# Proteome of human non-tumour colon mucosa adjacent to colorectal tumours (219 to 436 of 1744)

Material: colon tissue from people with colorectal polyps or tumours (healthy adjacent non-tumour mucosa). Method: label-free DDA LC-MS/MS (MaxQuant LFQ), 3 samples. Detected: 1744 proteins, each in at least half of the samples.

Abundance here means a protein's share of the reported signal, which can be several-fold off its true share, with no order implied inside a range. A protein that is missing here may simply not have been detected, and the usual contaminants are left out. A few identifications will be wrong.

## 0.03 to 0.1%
gene	accession
A2M	P01023
ACAA2	P42765
ACADVL	P49748
ACAT1	P24752
ACTR2	P61160
ACTR3	P61158
ADH1C	P00326
ADH5	P11766
AHCY	P23526
AHNAK	Q09666
AK2	P54819
AKR1A1	P14550
ALDH9A1	P49189
ANXA11	P50995
ANXA7	P20073
APCS	P02743
ARF1/ARF3	P84077
ARHGDIA	P52565
ARPC2	O15144
ARPC4	P59998
ATP5F1C	P36542
ATP5PB	P24539
BGN	P21810
BLVRB	P30043
CAPG	P40121
CAPN1	P07384
CAPNS1	P04632
CAPZB	P47756
CAT	P04040
CCT2	P78371
CCT3	P49368
CCT4	P50991
CCT5	P48643
CCT6A	P40227
CCT7	Q99832
CCT8	P50990
CKAP4	Q07065
CMPK1	P30085
CNDP2	Q96KP4
COL4A1/COL4A5	P02462
COPA	P53621
CORO1A	P31146
COX5A	P20674
COX5B	P10606
COX6C	P09669
COX7A2	P14406
CS	O75390
CTNNB1	P35222
CTNND1	O60716
CTSD	P07339
CYB5R3	P00387
CYC1	P08574
CYCS	P99999
DDX39B	Q13838
DECR1	Q16698
DEFA3/DEFA1	P59666
DHX9	Q08211
DLD	P09622
DLST	P36957
DPYSL2	Q16555
ECH1	Q13011
EEF1D	P29692
EEF1G	P26641
EHD2	Q9NZN4
EIF5AL1/EIF5A/EIF5A2	Q6IS14
EPX	P11678
ESD	P10768
ETFA	P13804
ETFB	P38117
EZR	P15311
F13A1	P00488
FABP5	Q01469
FH	P07954
FTH1	P02794
FUCA1	P04066
GFPT1	Q06210
GLUD1/GLUD2	P00367
GNAI2	P04899
GNB1	P62873
GPA33	Q99795
GSTK1	Q9Y2Q3
GSTO1	P78417
H1-0	P07305
H2AZ2/H2AZ1	Q71UI9
HADHB	P55084
HINT1	P49773
HK1	P19367
HLA-A	P04439
HLA-C	P10321
HNRNPA0	Q13151
HNRNPD	Q14103
HNRNPL	P14866
HNRNPR	O43390
HP/HPR	P00738
HSPE1	P61604
IDH1	O75874
IGHA2	P01877
IGHG3	P01860
IGHM	A0A087X2C0
ILF3	Q12906
ITGB1	P05556
JCHAIN	P01591
LAMB2	P55268
LAMC1	P11047
LASP1	Q14847
LMNB2	Q03252
LPP	Q93052
LRPPRC	P42704
MACROH2A1	O75367
MAP4	P27816
MARCKS	P29966
MDH1	P40925
MIF	P14174
MYL12A/MYL12B	P19105
MYLK	Q15746
MYO1C	O00159
MYO1D	O94832
NDUFS1	P28331
NID1	P14543
NMES1	Q9C002
NONO	Q15233
NPM1	P06748
OGDH	Q02218
PABPC1	P11940
PARK7	Q99497
PCK2	Q16822
PDCD4	Q53EL6
PDCD6IP	Q8WUM4
PDIA4	P13667
PDLIM1	O00151
PDLIM7	Q9NR12
PFKL	P17858
PGAM1	P18669
PIGR	P01833
PLS1	Q14651
POSTN	Q15063
PPP2R1A	P30153
PRDX3	P30048
PRELP	P51888
PRKAR2A	P13861
PRKCSH	P14314
PRKDC	P78527
PSAP	P07602
PSMA6	P60900
PSME1	Q06323
RAB10	P61026
RAB11B/RAB11A	Q15907
RAB1B/RAB1A/RAB1C	Q9H0U4
RAB7A	P51149
RAC1/RAC3	P63000
RAN	P62826
RAP1A	P62834
RBMX/RBMXL1	P38159
RHOA/RHOC	P61586
RNH1	P13489
RPL10	P27635
RPL10A	P62906
RPL12	P30050
RPL13A/RPL13AP3	P40429
RPL14	P50914
RPL15	P61313
RPL17	P18621
RPL19	P84098
RPL22	P35268
RPL23A	P62750
RPL24	P83731
RPL27A	P46776
RPL3	P39023
RPL30	P62888
RPL31	P62899
RPL32	P62910
RPL35	P42766
RPL35A	P18077
RPL36	Q9Y3U8
RPL5	P46777
RPL8	P62917
RPLP0/RPLP0P6	P05388
RPN1	P04843
RPS12	P25398
RPS13	P62277
RPS14	P62263
RPS15A	P62244
RPS16	P62249
RPS18	P62269
RPS19	P39019
RPS2	P15880
RPS20	P60866
RPS25	P62851
RPS5	P46782
RPS6	P62753
RPS7	P62081
S100A4	P26447
SDHA	P31040
SEPTIN2	Q15019
SERPINB1	P30740
SET/SETSIP	Q01105
SFPQ	P23246
SLC25A3	Q00325
SLC4A1	P02730
SQOR	Q9Y6N5
SRP72	O76094
ST13/ST13P5/ST13P4	P50502
SYNM	O15061
TCP1	P17987
TKT	P29401
TNS1	Q9HBL0
TST	Q16762
TXN	P10599
UBA1	P22314
UBE2N	P61088
UQCRFS1/UQCRFS1P1	P47985
VDAC1	P21796
VIL1	P09327
VTN	P04004
XRCC5	P13010
XRCC6	P12956
YWHAQ	P27348
ZG16	O60844